== Toxoplasma gondii TGGT1_264600 – Transmembrane protein ==

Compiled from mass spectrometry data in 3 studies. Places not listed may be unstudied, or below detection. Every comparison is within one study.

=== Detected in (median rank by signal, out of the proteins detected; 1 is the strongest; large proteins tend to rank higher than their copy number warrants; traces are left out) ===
• tachyzoites	rank 2800 of 4800 (2 studies, 2500 to 3100)

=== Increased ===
• Toxoplasma gondii tachyzoites (RH dKU80 background) complemented with TgPRO, grown in human fibroblasts and isolated; 1% oxygen vs 21% oxygen, in parasites with wild-type TgPRO: 1.3x (n=3)
• Toxoplasma gondii tachyzoites (RH dKU80 background) complemented with TgPRO, grown in human fibroblasts and isolated; 1% oxygen vs 21% oxygen, in parasites with RNA-binding-deficient TgPRO mutant: 1.5x (n=3)